## Caenorhabditis elegans sysm-1 SYstemic Stress signaling Mediator [Q22714]

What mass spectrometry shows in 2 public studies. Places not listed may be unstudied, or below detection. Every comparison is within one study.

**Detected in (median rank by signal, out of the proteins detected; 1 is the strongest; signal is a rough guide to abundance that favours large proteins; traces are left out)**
adult worm — no. 1200 of 1900 (1 study)

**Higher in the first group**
adult day 10 vs adult day 1 — single whole adult Caenorhabditis elegans worms — quantified only in Day 10 (n=10)
adult day 5 vs adult day 1 — single whole adult Caenorhabditis elegans worms — quantified only in Day 5 (n=11)
Pseudomonas aeruginosa PA14 infection vs E. coli OP50 in npr-8 mutant worms — whole adult Caenorhabditis elegans npr-8 mutant worms — 8.3× (n=5)

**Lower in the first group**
mobility class C vs mobility class A — single whole aged Caenorhabditis elegans worms — 2.1× (n=10)
mobility class C vs mobility class B — single whole aged Caenorhabditis elegans worms — 2.1× (n=10)